Usp9y, ubiquitinyl hydrolase 1, Rattus norvegicus

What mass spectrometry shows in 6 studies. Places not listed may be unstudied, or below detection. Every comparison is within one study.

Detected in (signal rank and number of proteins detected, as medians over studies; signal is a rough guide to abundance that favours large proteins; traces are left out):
- spermatocytes [#840 of 4300 (1 study)]
- spermatids [#880 of 4200 (1 study)]
- Sertoli cells [#1200 of 4400 (1 study)]
- testis [#1900 of 5600 (1 study)]
- lung [#2800 of 5100 (1 study)]
- kidney [#2900 of 5100 (1 study)]
- primitive heart tube [#3400 of 7100 (1 study)]
- NR8383 cells [#3300 of 6000 (1 study)]
- heart primordium [#3900 of 7200 (1 study)]
- neurointermediate lobe of pituitary [#4400 of 6800 (1 study)]
- bone marrow mesenchymal stromal cells [#5000 of 7300 (1 study)]

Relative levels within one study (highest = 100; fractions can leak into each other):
- testis 100, lung 52, skeletal muscle 51, kidney 50

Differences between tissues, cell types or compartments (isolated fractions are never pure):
- testis vs kidney [Rattus norvegicus]: 2-fold higher (n=4)